# Cc2d1a – Coiled-coil and C2 domain-containing protein 1A in Rattus norvegicus [Q66HA5]

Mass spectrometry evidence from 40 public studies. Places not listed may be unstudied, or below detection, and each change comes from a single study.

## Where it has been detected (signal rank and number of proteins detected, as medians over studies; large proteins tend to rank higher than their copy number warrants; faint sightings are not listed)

• lateral septum — #880 of 3800 (1 study)
• medial prefrontal cortex — #1100 of 4500 (1 study)
• nucleus accumbens — #1300 of 5900 (2 studies, 1200 to 1400)
• NR8383 macrophages — #650 of 1300 (1 study)
• spleen — #1200 of 2600 (1 study)
• frontal cortex — #2000 of 6700 (1 study)
• neurointermediate lobe of pituitary — #2100 of 7400 (2 studies, 1900 to 2300)
• hippocampus — #1900 of 5600 (5 studies, 1500 to 3300)
• PC12 cells — #1100 of 1900 (1 study)
• liver — #1600 of 3300 (3 studies, 1400 to 4400)
• submandibular gland — #1900 of 4700 (1 study)
• spinal cord — #2300 of 6200 (3 studies, 1500 to 4100)
• cortical neurons — #2300 of 4700 (1 study)
• brain — #2000 of 3300 (5 studies, 990 to 3600)
• medial amygdala — #2400 of 4500 (1 study)
• heart — #2900 of 6500 (2 studies, 2700 to 3100)
• prostate — #2300 of 3900 (1 study)
• testis — #2400 of 4200 (2 studies, 1200 to 3700)
• cerebellum molecular layer — #2800 of 5100 (1 study)
• cerebellar white matter — #2900 of 4900 (1 study)
• trigeminal ganglion — #3000 of 4800 (1 study)
• glomerulus — #3400 of 6200 (1 study)
• NR8383 cells — #3400 of 6000 (1 study)
• lung — #3300 of 5100 (3 studies, 1200 to 4000)
• kidney — #4000 of 7300 (3 studies, 1300 to 4200)
• cultured neuronal cells — #3800 of 6300 (1 study)
• kidney tubules — #3900 of 5900 (1 study)
• cardiomyocytes — #3700 of 5500 (1 study)
• bone marrow mesenchymal stromal cells — #4600 of 7300 (1 study)
• INS-1E cells — #5500 of 10000 (1 study)
• primitive heart tube — #4700 of 7100 (1 study)
• heart primordium — #5000 of 7200 (1 study)

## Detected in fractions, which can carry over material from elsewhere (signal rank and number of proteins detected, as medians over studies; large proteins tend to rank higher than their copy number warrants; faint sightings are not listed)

• brain, synaptic vesicles — #810 of 3200 (1 study)

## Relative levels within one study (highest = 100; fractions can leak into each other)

• fractions of INS-1E cells: cytoplasm 100, whole 46, membranes 23, nucleus 16

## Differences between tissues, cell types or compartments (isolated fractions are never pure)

• synaptic vesicle fraction vs synaptosome fraction, in Rattus norvegicus brain: 3.3x higher (n=3)
• cytoplasm vs total lysate, in Rattus norvegicus INS-1E cells: 1.7x higher (n=3)
• membrane fraction vs total lysate, in Rattus norvegicus INS-1E cells: 2.4x lower (n=3)
• liver vs brain, in Rattus norvegicus: 2.4x lower (n=8, technical repeats)
• skeletal muscle vs heart, in Rattus norvegicus: 4.1x higher (n=8, technical repeats)